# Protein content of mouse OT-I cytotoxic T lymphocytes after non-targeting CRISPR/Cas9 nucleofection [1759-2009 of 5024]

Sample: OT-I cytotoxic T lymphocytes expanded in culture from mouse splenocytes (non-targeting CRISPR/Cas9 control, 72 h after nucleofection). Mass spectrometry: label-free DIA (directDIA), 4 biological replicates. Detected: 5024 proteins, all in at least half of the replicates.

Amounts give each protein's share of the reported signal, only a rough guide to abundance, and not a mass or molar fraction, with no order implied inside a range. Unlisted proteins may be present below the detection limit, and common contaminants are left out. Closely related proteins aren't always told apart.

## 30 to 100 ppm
gene	description
Aatf	Protein AATF
Abcf3	ATP-binding cassette sub-family F member 3
Abi1	Abl interactor 1
Ablim1	Actin-binding LIM protein 1
Acadm	Medium-chain specific acyl-CoA dehydrogenase, mitochondrial
Add3	Gamma-adducin
Adnp	Activity-dependent neuroprotector homeobox protein
Akt2	RAC-beta serine/threonine-protein kinase
Aldh16a1	Aldehyde dehydrogenase family 16 member A1
Alg5	Dolichyl-phosphate beta-glucosyltransferase
Alkbh5	RNA demethylase ALKBH5
Anapc1	Anaphase-promoting complex subunit 1
Ankrd17	Ankyrin repeat domain-containing protein 17
Apaf1	Apoptotic protease-activating factor 1
Arhgap30	Rho GTPase-activating protein 30
Arhgap4	Rho GTPase-activating protein 4
Arl8a	ADP-ribosylation factor-like protein 8A
Armc6	Armadillo repeat-containing protein 6
Atp5pf	ATP synthase peripheral stalk subunit F6, mitochondrial
Aurkb	Aurora kinase B
Bcas2	Pre-mRNA-splicing factor SPF27
Bcat1	Branched-chain-amino-acid aminotransferase, cytosolic
Bud31	Protein BUD31 homolog
Carm1	Histone-arginine methyltransferase CARM1
Cbr1	Carbonyl reductase [NADPH] 1
Cc2d1b	Coiled-coil and C2 domain-containing protein 1B
Ccdc47	PAT complex subunit CCDC47
Cd244	Natural killer cell receptor 2B4
Cd247	T-cell surface glycoprotein CD3 zeta chain
Cd8a	T-cell surface glycoprotein CD8 alpha chain
Cdc23	Cell division cycle protein 23 homolog
Cdca8	Borealin
Cep55	Centrosomal protein of 55 kDa
Cggbp1	CGG triplet repeat-binding protein 1
Chaf1a	Chromatin assembly factor 1 subunit A
Chchd2	Coiled-coil-helix-coiled-coil-helix domain-containing protein 2
Chmp2a	Charged multivesicular body protein 2a
Clasp2	CLIP-associating protein 2
Clptm1	Putative lipid scramblase CLPTM1
Clpx	ATP-dependent clpX-like chaperone, mitochondrial
Cmss1	Protein CMSS1
Cmtr1	Cap-specific mRNA (nucleoside-2'-O-)-methyltransferase 1
Cnpy2	Protein canopy homolog 2
Cops6	COP9 signalosome complex subunit 6
Cops8	COP9 signalosome complex subunit 8
Crnkl1	Crooked neck-like protein 1
Crybg1	Crystallin beta-gamma domain-containing 1
Csnk1a1	Casein kinase I isoform alpha
Csnk2a2	Casein kinase II subunit alpha'
Cstf1	Cleavage stimulation factor subunit 1
Ctbp1	C-terminal-binding protein 1
Ctnnbl1	Beta-catenin-like protein 1
Ctps2	CTP synthase 2
Ctsb	Cathepsin B
Ctsz	Cathepsin Z
Dad1	Dolichyl-diphosphooligosaccharide--protein glycosyltransferase subunit DAD1
Ddx52	Probable ATP-dependent RNA helicase DDX52
Dhx29	ATP-dependent RNA helicase DHX29
Dhx37	DEAH (Asp-Glu-Ala-His) box polypeptide 37
Dhx38	DEAH (Asp-Glu-Ala-His) box polypeptide 38
Dnajb1	DnaJ homolog subfamily B member 1
Dnajc11	DnaJ homolog subfamily C member 11
Dnpep	Aspartyl aminopeptidase
Dtx3l	E3 ubiquitin-protein ligase DTX3L
Dync1i2	Cytoplasmic dynein 1 intermediate chain 2
Eed	Polycomb protein EED
Elf1	ETS-related transcription factor Elf-1
Epb41l2	Band 4.1-like protein 2
Eps15	Epidermal growth factor receptor substrate 15
Eps15l1	Epidermal growth factor receptor substrate 15-like 1
Exoc2	Exocyst complex component 2
Exosc9	Exosome complex component RRP45
Faf2	FAS-associated factor 2
Fanci	Fanconi anemia group I protein homolog
Fmr1	Fragile X messenger ribonucleoprotein 1
Focad	Focadhesin
Frg1	Protein FRG1
Gabpa	GA-binding protein alpha chain
Gbf1	Golgi-specific brefeldin A-resistance guanine nucleotide exchange factor 1
Gbp3	Guanylate-binding protein 3
Gbp6	Guanylate-binding protein 6
Gcat	2-amino-3-ketobutyrate coenzyme A ligase, mitochondrial
Gfus	GDP-L-fucose synthase
Gga1	ADP-ribosylation factor-binding protein GGA1
Gimap8	GTPase IMAP family member 8
Glyr1	Cytokine-like nuclear factor N-PAC
Gmppa	Mannose-1-phosphate guanylyltransferase regulatory subunit alpha
Gmppb	Mannose-1-phosphate guanylyltransferase catalytic subunit beta
Gna13	Guanine nucleotide-binding protein subunit alpha-13
Gnl2	Nucleolar GTP-binding protein 2
Gorasp2	Golgi reassembly-stacking protein 2
Gpx4	Phospholipid hydroperoxide glutathione peroxidase GPX4
Gtf2b	Transcription initiation factor IIB
Gtf2f2	General transcription factor IIF subunit 2
Hdac2	Histone deacetylase 2
Hdac7	Histone deacetylase 7
Hemgn	Hemogen
Hip1r	Huntingtin-interacting protein 1-related protein
Hmgb3	High mobility group protein B3
Hspa4l	Heat shock 70 kDa protein 4L
Idh3g	Isocitrate dehydrogenase [NAD] subunit gamma 1, mitochondrial
Il2	Interleukin-2
Incenp	Inner centromere protein
Ints4	Integrator complex subunit 4
Ints7	Integrator complex subunit 7
Irf4	Interferon regulatory factor 4
Irgm1	Immunity-related GTPase family M protein 1
Isg20	Interferon-stimulated gene 20 kDa protein
Jpt2	Jupiter microtubule associated homolog 2
Kbtbd11	Kelch repeat and BTB domain-containing protein 11
Krr1	KRR1 small subunit processome component homolog
Lamtor1	Ragulator complex protein LAMTOR1
Lat	Linker for activation of T-cells family member 1
Ldlr	Low-density lipoprotein receptor
Lime1	Lck-interacting transmembrane adapter 1
Lsm12	Protein LSM12
Lsm8	U6 snRNA-associated Sm-like protein LSm8
Ltn1	E3 ubiquitin-protein ligase listerin
Map1s	Microtubule-associated protein 1S
Mapk14	Mitogen-activated protein kinase 14
Mark2	Serine/threonine-protein kinase MARK2
Mat2b	Methionine adenosyltransferase 2 subunit beta
Med30	Mediator of RNA polymerase II transcription subunit 30
Metap1	Methionine aminopeptidase 1
Mms19	MMS19 nucleotide excision repair protein homolog
Mob1a	MOB kinase activator 1A
Mpp1	55 kDa erythrocyte membrane protein
Mrps27	Small ribosomal subunit protein mS27
Myl12a	Myosin, light chain 12A, regulatory, non-sarcomeric
Myo18a	Unconventional myosin-XVIIIa
Myo1e	Unconventional myosin-Ie
Myo9b	Unconventional myosin-IXb
Ndufa13	NADH dehydrogenase [ubiquinone] 1 alpha subcomplex subunit 13
Ndufb10	NADH dehydrogenase [ubiquinone] 1 beta subcomplex subunit 10
Nelfb	Negative elongation factor B
Nemf	Ribosome quality control complex subunit NEMF
Nle1	Notchless protein homolog 1
Nln	Neurolysin, mitochondrial
Nmi	N-myc-interactor
Noc2l	Nucleolar complex protein 2 homolog
Noc4l	Nucleolar complex protein 4 homolog
Nop9	Nucleolar protein 9
Nudt16l1	Tudor-interacting repair regulator protein
Numb	Protein numb homolog
Nup37	Nucleoporin Nup37
Nup43	Nucleoporin Nup43
Ociad1	OCIA domain-containing protein 1
Ogfr	Opioid growth factor receptor
Osbpl8	Oxysterol-binding protein-related protein 8
Ostc	Oligosaccharyltransferase complex subunit OSTC
Parvg	Gamma-parvin
Paxbp1	PAX3- and PAX7-binding protein 1
Pcmt1	Protein-L-isoaspartate(D-aspartate) O-methyltransferase
Pde12	2',5'-phosphodiesterase 12
Pdk3	[Pyruvate dehydrogenase (acetyl-transferring)] kinase isozyme 3, mitochondrial
Pdlim2	PDZ and LIM domain protein 2
Pepd	Xaa-Pro dipeptidase
Pfdn1	Prefoldin subunit 1
Pgrmc1	Membrane-associated progesterone receptor component 1
Pgrmc2	Membrane-associated progesterone receptor component 2
Phf5a	PHD finger-like domain-containing protein 5A
Phpt1	14 kDa phosphohistidine phosphatase
Pik3r1	Phosphatidylinositol 3-kinase regulatory subunit alpha
Plekha2	Pleckstrin homology domain-containing family A member 2
Plod2	Procollagen-lysine,2-oxoglutarate 5-dioxygenase 2
Plpbp	Pyridoxal phosphate homeostasis protein
Pmm2	Phosphomannomutase 2
Pmvk	Phosphomevalonate kinase
Pnpt1	Polyribonucleotide nucleotidyltransferase 1, mitochondrial
Polr1c	DNA-directed RNA polymerases I and III subunit RPAC1
Polr2c	DNA-directed RNA polymerase II subunit RPB3
Polr2e	DNA-directed RNA polymerases I, II, and III subunit RPABC1
Ppil1	Peptidyl-prolyl cis-trans isomerase-like 1
Ppp1r12a	Protein phosphatase 1 regulatory subunit 12A
Ppp1r35	Protein phosphatase 1 regulatory subunit 35
Ppp2r5d	Serine/threonine-protein phosphatase 2A 56 kDa regulatory subunit
Ppp3cb	Serine/threonine-protein phosphatase 2B catalytic subunit beta isoform
Pqbp1	Polyglutamine-binding protein 1
Prex1	Phosphatidylinositol 3,4,5-trisphosphate-dependent Rac exchanger 1 protein
Prkcq	Protein kinase C theta type
Psap	Prosaposin
Psd4	PH and SEC7 domain-containing protein 4
Ptpn18	Tyrosine-protein phosphatase non-receptor type 18
Pus1	Pseudouridylate synthase 1 homolog
Pygl	Glycogen phosphorylase, liver form
Q6PIU9	Uncharacterized protein FLJ45252 homolog
Q9D937	Uncharacterized protein C11orf98 homolog
Rap1a	Ras-related protein Rap-1A
Rbm15	RNA-binding protein 15
Rcl1	RNA 3'-terminal phosphate cyclase-like protein
Rnaseh2b	Ribonuclease H2 subunit B
Rpf2	Ribosome production factor 2 homolog
Rpl39	Large ribosomal subunit protein eL39
S100a11	Protein S100-A11
Seh1l	Nucleoporin SEH1
Selenbp1	Methanethiol oxidase
Serpine2	Glia-derived nexin
Slc16a1	Monocarboxylate transporter 1
Smarcb1	SWI/SNF-related matrix-associated actin-dependent regulator of chromatin subfamily B member 1
Smpd4	Sphingomyelin phosphodiesterase 4
Snrpf	Small nuclear ribonucleoprotein F
Snrpg	Small nuclear ribonucleoprotein G
Spag7	Sperm-associated antigen 7
Srp14	Signal recognition particle 14 kDa protein
Srsf9	Serine/arginine-rich splicing factor 9
Stag2	Cohesin subunit SA-2
Stat4	Signal transducer and activator of transcription 4
Stk17b	Serine/threonine-protein kinase 17B
Sumo1	Small ubiquitin-related modifier 1
Suz12	Polycomb protein Suz12
Tbc1d1	TBC1 domain family member 1
Tbl1xr1	F-box-like/WD repeat-containing protein TBL1XR1
Tbrg4	FAST kinase domain-containing protein 4
Tex10	Testis-expressed protein 10
Tfip11	Tuftelin-interacting protein 11
Thada	tRNA (32-2'-O)-methyltransferase regulator THADA
Tia1	Cytotoxic granule associated RNA binding protein TIA1
Timeless	Protein timeless homolog
Timm13	Mitochondrial import inner membrane translocase subunit Tim13
Tiprl	TIP41-like protein
Tm9sf3	Transmembrane 9 superfamily member 3
Tm9sf4	Transmembrane 9 superfamily member 4
Tmem43	Transmembrane protein 43
Tmsb10	Thymosin beta-10
Tnfrsf9	Tumor necrosis factor receptor superfamily member 9
Trim25	E3 ubiquitin/ISG15 ligase TRIM25
Trip13	Pachytene checkpoint protein 2 homolog
Trpv2	Transient receptor potential cation channel subfamily V member 2
Tsfm	Elongation factor Ts, mitochondrial
Tubg1	Tubulin gamma-1 chain
Tyms	Thymidylate synthase
Uba3	NEDD8-activating enzyme E1 catalytic subunit
Uck2	Uridine-cytidine kinase 2
Ufd1	Ubiquitin recognition factor in ER-associated degradation protein 1
Ugp2	UTP--glucose-1-phosphate uridylyltransferase
Uqcrb	Cytochrome b-c1 complex subunit 7
Usp10	Ubiquitin carboxyl-terminal hydrolase 10
Usp34	Ubiquitin carboxyl-terminal hydrolase 34
Usp47	Ubiquitin carboxyl-terminal hydrolase 47
Vbp1	Prefoldin subunit 3
Vma22	Vacuolar ATPase assembly protein VMA22
Wdr33	pre-mRNA 3' end processing protein WDR33
Wdr74	WD repeat-containing protein 74
Xpo4	Exportin-4
Xrcc6	X-ray repair cross-complementing protein 6
Xrn1	5'-3' exoribonuclease 1
Ykt6	Synaptobrevin homolog YKT6
Ythdf2	YTH domain-containing family protein 2
Ythdf3	YTH domain-containing family protein 3
Zfr	Zinc finger RNA-binding protein
Zmpste24	CAAX prenyl protease 1 homolog